Ndc1, Nucleoporin NDC1 in Mus musculus

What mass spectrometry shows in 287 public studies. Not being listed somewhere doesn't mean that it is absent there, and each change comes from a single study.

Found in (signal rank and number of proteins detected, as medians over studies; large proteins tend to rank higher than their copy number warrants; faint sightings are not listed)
• mini-oocytes  rank 1200 of 6000 (1 study)
• blood myeloid cells  rank 1200 of 6000 (1 study)
• full-grown oocytes  rank 1000 of 3200 (2 studies, 910 to 1100)
• late 1-cell embryo  rank 1500 of 5200 (2 studies, 1300 to 1700)
• late 2-cell embryo  rank 1600 of 5200 (2 studies, 1500 to 1600)
• 4-cell embryo  rank 1300 of 3600 (2 studies, 960 to 1700)
• CGR8 cells  rank 1700 of 6000 (1 study)
• spermatogonia  rank 1700 of 5900 (2 studies, 1400 to 2000)
• mIMCD-3 cells  rank 1600 of 4700 (1 study)
• 1-cell embryo  rank 1100 of 2500 (1 study)
• fibroblasts  rank 1900 of 6400 (2 studies, 1100 to 2600)
• primary neurons  rank 2300 of 9200 (1 study)
• MII oocytes  rank 1700 of 5200 (3 studies, 1100 to 1800)
• 2-cell embryo  rank 1100 of 2200 (1 study)
• oocytes  rank 1400 of 3600 (5 studies, 860 to 2200)
• B16-F10 cells  rank 2100 of 7400 (1 study)
• IMG microglial cells  rank 2200 of 7700 (2 studies)
• B16 cells  rank 1900 of 5600 (1 study)
• KP-1 cells  rank 1500 of 3600 (1 study)
• embryo  rank 1900 of 5400 (2 studies, 1700 to 2100)
• J774A.1 cells  rank 2000 of 5900 (1 study)
• Pfa1 cells  rank 1700 of 4100 (1 study)
• LLC cells  rank 1900 of 5500 (1 study)
• MutuDC cells  rank 2100 of 6400 (1 study)
• blood progenitor cells  rank 2400 of 8300 (1 study)
• gastruloids  rank 1900 of 5000 (1 study)
• ML-1 cells  rank 2200 of 7000 (1 study)
• lymph node T cells  rank 2300 of 7000 (1 study)
• KPK cells  rank 1700 of 3700 (1 study)
• cytotoxic T cells  rank 2200 of 6600 (5 studies, 2200 to 2800)
• lung adenocarcinoma cells  rank 2000 of 5500 (1 study)
• tenocytes  rank 2200 of 6200 (1 study)
• spermatocytes  rank 2300 of 7000 (1 study)
• embryonic stem cells  rank 2000 of 5000 (23 studies, middle half 1900 to 2800)
• MEF cells  rank 2000 of 5100 (1 study)
• gonadal white adipocytes  rank 2500 of 7600 (1 study)
• Hepa 1-6 cells  rank 2600 of 7800 (1 study)
• lung neutrophils  rank 1900 of 4200 (1 study)
• bone marrow inflammatory monocytes  rank 2400 of 6700 (1 study)
• Ba/F3 cells  rank 2100 of 4900 (3 studies, 2000 to 2400)
• spinal cord neural stem cells  rank 2200 of 5400 (1 study)
• immortalized bone marrow-derived macrophages  rank 2300 of 5700 (2 studies, 1700 to 2800)
• liver-recruited macrophages  rank 2100 of 4600 (1 study)
• spinal cord macrophages  rank 2800 of 8400 (1 study)
• leukemia stem cells  rank 2400 of 6100 (2 studies, 2400 to 2500)
• intestinal organoids  rank 2300 of 5300 (2 studies, 1700 to 2900)
• NIH-3T3 cells  rank 2200 of 4900 (7 studies, 1300 to 3500)
• AML cells  rank 2400 of 5600 (1 study)
• pancreatic cancer organoids  rank 2300 of 5100 (1 study)
• fetal liver HSPCs  rank 1900 of 3800 (1 study)
• BMA3.1A7 cells  rank 2400 of 5500 (1 study)
• microglia  rank 2700 of 7000 (5 studies, 1500 to 5400)
• BV-2 cells  rank 2500 of 6200 (3 studies, 1900 to 2600)
• head  rank 2400 of 5800 (1 study)
• hepatoma cells  rank 3000 of 8600 (1 study)
• primary myoblasts  rank 2300 of 5000 (2 studies, 1800 to 2800)
• bone marrow neutrophils  rank 2100 of 4200 (1 study)
• embryonic fibroblasts  rank 2600 of 6400 (19 studies, middle half 2000 to 2900)
• preCFU-E bone marrow progenitors  rank 2200 of 4400 (1 study)
• naive CD8+ T cells  rank 2300 of 4700 (2 studies, 2200 to 2400)
• anterior presomitic mesoderm  rank 2900 of 7500 (1 study)
• lineage-negative bone marrow cells  rank 2100 of 4000 (1 study)
• muscle satellite cells  rank 1700 of 2700 (1 study)
• neural stem cells  rank 2100 of 4000 (3 studies, 2100 to 2500)
• blastocyst  rank 2300 of 4400 (3 studies, 1600 to 2600)
• muscle stem cells  rank 2600 of 5900 (2 studies, 2000 to 3200)
• immortalized macrophages  rank 2400 of 4900 (1 study)
• pluripotent stem cells  rank 2900 of 7000 (1 study)
• Hoxb8 progenitor cells  rank 2400 of 4800 (1 study)
• CD8+ T cells  rank 2900 of 6800 (10 studies, middle half 2200 to 3300)
• C2C12 cells  rank 3000 of 7200 (1 study)
• osteoclasts  rank 2100 of 3400 (1 study)
• LM3 cells  rank 2700 of 5800 (1 study)
• Th2 cells  rank 3000 of 7200 (2 studies, 2800 to 3200)
• retinal progenitor cells  rank 2400 of 4700 (1 study)
• Neuro-2a cells  rank 3000 of 7200 (2 studies, 2600 to 3400)
• RAW264.7 cells  rank 2600 of 5300 (3 studies, 670 to 2800)
• cancer-associated fibroblasts  rank 2700 of 5500 (1 study)
• bone marrow pro/pre-B cells  rank 2300 of 4200 (1 study)
• cardiac outflow tract  rank 2900 of 6200 (1 study)
• brain endothelial cells  rank 2700 of 5500 (3 studies, 2200 to 4900)
• preMegE bone marrow progenitors  rank 2400 of 4200 (1 study)
• quadriceps muscle  rank 2300 of 4000 (1 study)
• bEnd.3 cells  rank 2700 of 5600 (1 study)
• hematopoietic progenitor cells  rank 3000 of 6600 (1 study)
• T cells  rank 3000 of 6800 (2 studies, 2800 to 3200)
• gastric epithelial cells  rank 2400 of 4400 (1 study)
• embryo head  rank 3200 of 7400 (1 study)
• cortical neurons (Mus musculus with West Nile virus)  rank 2600 of 4800 (1 study)
• posterior presomitic mesoderm  rank 3200 of 7400 (1 study)
• bone marrow monocytes  rank 2400 of 4100 (1 study)
• CD4+ T cells  rank 3200 of 7100 (5 studies, 2100 to 4200)
• splenic red pulp macrophages  rank 3100 of 6400 (1 study)
• E0771 cells  rank 3000 of 6000 (1 study)
• bone marrow-derived macrophages  rank 3000 of 6200 (7 studies, 2000 to 5400)
• somites  rank 3300 of 7500 (1 study)
• mast cells  rank 3100 of 6600 (1 study)
• colon epithelial cells  rank 2900 of 5800 (4 studies, 1800 to 3700)
• embryonic cerebral cortex  rank 3100 of 6200 (2 studies, 2200 to 3900)
• Y1 cells  rank 2300 of 3400 (1 study)
• cardiomyocytes  rank 3000 of 5800 (2 studies, 2800 to 3200)
• forebrain  rank 3500 of 7600 (1 study)
• spleen B cells  rank 3100 of 5900 (2 studies, 2800 to 3400)
• pancreatic cancer cells  rank 3400 of 7100 (1 study)
• NCU10K cells  rank 2400 of 3600 (1 study)
• dentate gyrus  rank 2800 of 4700 (1 study)
• activated B cells  rank 3600 of 7800 (2 studies, 3000 to 4200)
• AML12 cells  rank 3100 of 5800 (2 studies, 2500 to 3800)
• N9 microglia  rank 3300 of 6300 (1 study)
• GT1-7 cells  rank 2500 of 3700 (1 study)
• round spermatids  rank 3200 of 6100 (2 studies, 3000 to 3500)
• cortical neurons  rank 3200 of 5800 (6 studies, 3000 to 4400)
• kidney  rank 3400 of 6800 (5 studies, 1600 to 5500)
• spinal cord stem cell cultures  rank 2900 of 4900 (1 study)
• glomerular endothelial cells  rank 2700 of 4000 (1 study)
• natural killer cells  rank 2800 of 4600 (2 studies, 2600 to 3100)
• small intestine epithelium  rank 3000 of 4900 (1 study)
• MH22a cells  rank 3400 of 6300 (1 study)
• colon  rank 4100 of 8800 (3 studies, 2200 to 5300)
• activated CD4+ T cells  rank 3000 of 4800 (1 study)
• corpus callosum  rank 2900 of 4500 (1 study)
• pericytes  rank 3100 of 5000 (1 study)
• cerebellum  rank 3500 of 6200 (2 studies, 3300 to 3700)
• colon epithelium (Mus musculus with Citrobacter rodentium)  rank 3600 of 6300 (1 study)
• glomerulus  rank 3900 of 7400 (2 studies, 3500 to 4200)
• cultured microglia  rank 3800 of 7000 (1 study)
• small cell lung cancer cells  rank 3400 of 5700 (1 study)
• hepatocytes  rank 3800 of 7100 (2 studies, 3300 to 4400)
• Th17 cells  rank 3600 of 6000 (1 study)
• testis  rank 4100 of 7800 (4 studies, 1700 to 6800)
• thymus  rank 4200 of 7900 (2 studies, 3900 to 4400)
• calvarial osteoblasts  rank 3300 of 4800 (1 study)
• lung fibroblasts  rank 4000 of 7100 (1 study)
• heart  rank 3600 of 5900 (3 studies, 2500 to 4600)
• MIN6 cells  rank 4400 of 8300 (1 study)
• dorsal root ganglion  rank 4300 of 7900 (3 studies, 3300 to 5400)
• pancreatic epithelial cells  rank 3600 of 5400 (1 study)
• astrocytes  rank 4100 of 6800 (2 studies, 3500 to 4600)
• B cells  rank 4100 of 6800 (2 studies, 3900 to 4200)
• γδT17 cells  rank 3900 of 6100 (1 study)
• pancreatic islets  rank 4600 of 8500 (2 studies, 4200 to 5000)
• brown adipose tissue  rank 4100 of 6600 (2 studies, 3200 to 4900)
• lung  rank 4200 of 6800 (4 studies, 3200 to 5500)
• subcutaneous adipose tissue  rank 4800 of 8700 (1 study)
• spleen  rank 4700 of 8300 (5 studies, 4200 to 6000)
• visceral adipose tissue  rank 4800 of 8700 (1 study)
• thoracic aorta  rank 4600 of 7900 (1 study)
• liver  rank 4400 of 7100 (11 studies, middle half 4000 to 4900)
• NSC-34 cells  rank 4200 of 6300 (1 study)
• intestine  rank 4700 of 8000 (1 study)
• retina  rank 4400 of 6900 (2 studies, 3900 to 4900)
• intestinal epithelial cells  rank 4500 of 7300 (1 study)
• ovary  rank 4700 of 7900 (1 study)
• podocytes  rank 4600 of 7400 (1 study)
• cortex  rank 4400 of 6700 (1 study)
• peritoneal macrophages  rank 4600 of 6800 (1 study)
• hippocampus  rank 5000 of 7700 (3 studies, 4100 to 5700)
• small intestine  rank 4700 of 6900 (1 study)
• cerebral cortex  rank 5300 of 8600 (1 study)
• hippocampal neurons  rank 5300 of 8000 (1 study)
• brain  rank 5200 of 7600 (5 studies, 3800 to 6200)
• kidney glomerulus  rank 5800 of 8800 (1 study)
• glomeruli  rank 6100 of 9700 (1 study)

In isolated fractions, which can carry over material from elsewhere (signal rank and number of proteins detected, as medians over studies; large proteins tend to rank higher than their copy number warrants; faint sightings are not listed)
• embryonic stem cells, nucleus  rank 720 of 4900 (2 studies, 400 to 1000)
• C2C12 cells, nucleus  rank 790 of 5800 (1 study)
• pluripotent stem cells, chromatin  rank 1000 of 5600 (1 study)
• brain, pericentric heterochromatin  rank 720 of 2800 (1 study)
• J774 macrophages, light membranes  rank 910 of 3100 (1 study)
• embryonic stem cells, nuclear extract  rank 1100 of 3800 (1 study)
• bone marrow, membranes  rank 2100 of 8900 (1 study)

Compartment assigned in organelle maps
• nucleus  liver

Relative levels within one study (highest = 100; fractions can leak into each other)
• late 1-cell embryo 100, late 2-cell embryo 85, MII oocytes 72, 4-cell embryo 69, down to morula 42
• BV-2 cells 100, microglia 47, cultured microglia 19
• dorsal spinal cord 100, dorsal root ganglion 52, paw skin 22
• fractions of neural stem cells: nucleus 100, whole 50, cytosol 8
• fractions of 4T1 cells: blebbisomes 100, 2800 g pellet 59, motile vesicles 52, large extracellular vesicles 26, down to small extracellular vesicles 8

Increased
• Cmtr1 conditional knockout vs control [naive CD4 T cells from mouse lymph nodes, FACS sorted and activated for 20 h on plate-bound anti-CD3 and anti-CD28]: 1.3-fold (n=4)
• anti-CD40 + IL-4 (40 h) vs naive [B cells purified from lymph nodes of adult C57BL/6 mice]: 2.7-fold (n=3)
• anti-IgM (40 h) vs naive [B cells purified from lymph nodes of adult C57BL/6 mice]: 2-fold (n=3)
• anti-IgM + anti-CD40 (40 h) vs naive [B cells purified from lymph nodes of adult C57BL/6 mice]: 2.4-fold (n=3)
• anti-IgM + anti-CD40 + IL-4 (40 h) vs naive [B cells purified from lymph nodes of adult C57BL/6 mice]: 2.7-fold (n=3)
• anti-IgM + IL-4 (40 h) vs naive [B cells purified from lymph nodes of adult C57BL/6 mice]: 2.9-fold (n=3)
• CD3/CD28 activation for 48 h vs non-stimulated, empty vector [primary CD4+ T cells from mice transduced with an empty vector]: 1.7-fold (n=4)
• DSS colitis day 80 vs healthy [decellularized extracellular matrix of colon from mice]: 2.3-fold (n=5)
• CYLD-deficient vs wild-type, day 3 of reprogramming [mouse embryonic fibroblasts and early iPSC colonies during reprogramming with Yamanaka factors]: 1.7-fold (n=3)
• CYLD-deficient vs wild-type, day 4 of reprogramming [mouse embryonic fibroblasts and early iPSC colonies during reprogramming with Yamanaka factors]: 2-fold (n=3)
• wild-type Citrobacter rodentium infection vs uninfected [intestinal epithelial cells isolated from the colon of mice]: 1.4-fold (n=2)
• CCl4 vs olive oil control [liver of male C57BL/6 mice]: 1.6-fold (n=3)
• hepatocyte-specific Atg7 knockout vs control [cytoplasmic fraction of livers from 3-month-old C57BL/6 mice]: 5.1-fold
• hepatocyte Atg7 knockout with p62 S351A vs control [cytoplasmic fraction of livers from 3-month-old C57BL/6 mice]: 2.7-fold
• hepatocyte Atg7 knockout with p62 T352A vs control [cytoplasmic fraction of livers from 3-month-old C57BL/6 mice]: 3.8-fold
• voluntary wheel running vs sedentary, female mice at ZT16 [quadriceps muscle of young mice]: 1.8-fold (n=3)
• chronic hypoxia vs standard chow diet (normoxia) [right ventricle of adult mice]: 1.5-fold (n=4)

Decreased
• blastocyst vs full-grown oocyte [blastocysts from C57BL/6J female x PWK/PhJ male mice, cultured in vitro from 8-cell embryos vs full-grown oocytes of C57BL/6J female mice]: 2.4-fold (n=2)
• diet-induced obesity (high-fat diet) vs normal chow control [brown adipose tissue of adult male C57BL/6J mice]: quantified only in chow control (n=6)
• C. rodentium-attached vs non-attached cells, wild-type infection at 6 dpi [EpCAM+ colonic epithelial cells sorted from distal colon of C57BL/6 mice]: 1.4-fold (n=3)
• 48 h vs 0 h [mouse embryonic stem cell-derived gastruloids]: 1.5-fold (n=3)
• medium from Atg7 knockout adipocytes vs medium from wild type adipocytes, both on high-fat diet [medium conditioned for 24 h by gonadal white adipose tissue adipocytes from high-fat-diet-fed mice]: 1.9-fold (n=4)
• day 4 neutrophils vs day 0 progenitors, control cells [neutrophils differentiated from mouse Hoxb8 cells for 4 days vs mouse Hoxb8 cell-derived progenitors, before differentiation]: 2.4-fold (n=3)
• differentiated enterocyte-like state (Wnt inhibition with IWP-2) vs crypt-like state (Wnt stimulation with CHIR99021) [mini-gut organoids grown from mouse Lgr5+ intestinal stem cells in Matrigel]: 2.5-fold (n=3)
• differentiated (Wnt inhibition, IWP-2) vs crypt-like (Wnt stimulation, CHIR99021) [mini-gut organoids grown in Matrigel from mouse Lgr5+ intestinal stem cells]: 2.4-fold (n=3)
• Slc33a1 knockout with empty vector vs Slc33a1 cDNA add-back [Slc33a1 knockout KPK mouse lung cancer cells]: 1.3-fold (n=3)
• IgE and IL-4 vs untreated [cultured primary mouse mast cells]: 1.8-fold (n=4)
• IgE, IL-4 and IL-33 vs untreated [cultured primary mouse mast cells]: 1.7-fold (n=4)
• valinomycin vs vehicle [mouse NIH-3T3 fibroblasts]: 5.1-fold (n=3)
• cycloheximide vs control [mouse NIH/3T3 fibroblasts]: 2.2-fold (n=4)
• ERK inhibitor (24 h) vs DMSO [primary myoblasts isolated from mouse gastrocnemius muscle and expanded in culture]: 1.8-fold (n=3)

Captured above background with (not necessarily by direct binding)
• TurboID-expressing cells vs untransduced cells, both with biotin and PBS [streptavidin pull-downs of biotinylated proteins from BV-2 mouse microglia expressing TurboID alone vs streptavidin pull-downs of biotinylated proteins from untransduced BV-2 mouse microglia]: quantified only in TurboID PBS (n=3)
• EdU pulse-chase (2 h) vs DMSO control with 2 h chase [streptavidin pull-downs of EdU-labelled DNA-bound proteins from murine polyomavirus-infected C57 mouse embryonic fibroblasts]: quantified only in Chase EdU (n=5)

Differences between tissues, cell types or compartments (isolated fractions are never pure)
• MoVes vs small EVs [extracellular vesicles from mouse 4T1 breast cancer cells]: 7.7-fold higher (n=3)
• MoVes vs large EVs [extracellular vesicles from mouse 4T1 breast cancer cells]: 1.8-fold higher (n=3)
• pericentric heterochromatin vs whole nuclei, brain [Mus musculus brain]: 150-fold higher (n=3)
• isolated brain endothelial cells vs full brain tissue [Mus musculus]: 1.8-fold higher (n=4)
• dorsal spinal cord vs dorsal root ganglia [Mus musculus]: 1.9-fold higher (n=6)
• nucleus vs whole cell input [mouse neural stem cells]: 2-fold higher (n=4)
• nucleus vs cytosol [mouse neural stem cells]: 13-fold higher (n=4)

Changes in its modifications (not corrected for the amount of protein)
• S397 phosphorylation (Q8VCB1): human ULK1 re-expression vs vector control, both starved in HBSS [ULK1/ULK2 double knockout mouse embryonic fibroblasts]: 16-fold higher (n=5)
• S407 phosphorylation (Q8VCB1): HBSS starvation (1 h) vs fed DMEM, in ULK1-re-expressing cells [ULK1/ULK2 double knockout mouse embryonic fibroblasts]: 1.5-fold higher (n=5)
• S407 phosphorylation (Q8VCB1): human ULK1 re-expression vs vector control, both starved in HBSS [ULK1/ULK2 double knockout mouse embryonic fibroblasts]: 2-fold higher (n=5)
• S434 phosphorylation (Q8VCB1): HBSS starvation (1 h) vs fed DMEM, in ULK1-re-expressing cells [ULK1/ULK2 double knockout mouse embryonic fibroblasts]: 1.8-fold lower (n=5)
• S434 phosphorylation (Q8VCB1): etoposide (0.5 µM, 4 h) vs untreated [mouse embryonic stem cells grown in SILAC medium]: 5.7-fold lower (n=2)
• S434 phosphorylation (Q8VCB1): 4OHT induction of cRAF-ErT2 (2 h) vs non-induced, both with DMSO [Erk1-knockout, Erk2-null mouse embryonic stem cells expressing analogue-sensitive Erk2 Q103A and inducible cRAF-ErT2]: 1.9-fold higher (n=3)
• S434 phosphorylation (Q8VCB1): 1-NM-PP1 vs DMSO pretreatment, both with 4OHT induction [Erk1-knockout, Erk2-null mouse embryonic stem cells expressing analogue-sensitive Erk2 Q103A and inducible cRAF-ErT2]: 1.5-fold lower (n=3)
• S434 phosphorylation (Q8VCB1): day 3 vs day 1 after plating, Erk1 R84H [mouse NIH3T3 cell clones stably expressing human Erk1]: 4.5-fold lower (n=3)
• S434 phosphorylation (Q8VCB1): Fgfr2 lacking exon 18 vs full-length Fgfr2 [mouse NMuMG mammary epithelial cells stably expressing the indicated construct]: quantified only in Fgfr2-dE18 (n=4)
• S470 phosphorylation (Q8VCB1): quizartinib (24 h) vs untreated [mouse Ba/F3 cells expressing FLT3-ITD with the insertion in the tyrosine kinase domain]: 1.8-fold lower (n=4)
• S470 phosphorylation (Q8VCB1): HBSS starvation (1 h) vs fed DMEM, in ULK1-re-expressing cells [ULK1/ULK2 double knockout mouse embryonic fibroblasts]: 1.5-fold higher (n=5)
• S470 phosphorylation (Q8VCB1): etoposide (0.5 µM, 4 h) vs untreated [mouse embryonic stem cells grown in SILAC medium]: 1.9-fold lower (n=2)
• S473 phosphorylation (Q8VCB1): insulin (100 nM, 10 min) vs no insulin, in control cells [mouse 3T3-L1 adipocytes differentiated in culture]: 2.3-fold lower (n=6)
• S473 phosphorylation (Q8VCB1): dexamethasone vs untreated, both unstimulated [mouse 3T3-L1 adipocytes differentiated in culture]: 4.5-fold lower (n=4)
• S473 phosphorylation (Q8VCB1): Fgfr2 lacking exon 18 overexpression vs GFP [mouse NMuMG mammary epithelial cells stably expressing the indicated construct]: 4.3-fold higher (n=4)
• S473 phosphorylation (Q8VCB1): Fgfr2 lacking exon 18 vs full-length Fgfr2 [mouse NMuMG mammary epithelial cells stably expressing the indicated construct]: 1.7-fold higher (n=4)
• S499 phosphorylation (Q8VCB1): HBSS starvation (1 h) vs fed DMEM, in ULK1-re-expressing cells [ULK1/ULK2 double knockout mouse embryonic fibroblasts]: 1.7-fold higher (n=5)
• T439 phosphorylation (Q8VCB1): etoposide (0.5 µM, 4 h) vs untreated [mouse embryonic stem cells grown in SILAC medium]: 1.6-fold lower (n=2)
• T439 and/or T448 phosphorylation (Q8VCB1): Ybx1 shRNA knockdown vs non-targeting shRNA [mouse Ba/F3 pro-B cells expressing JAK2 V617F]: 1.6-fold higher (n=4)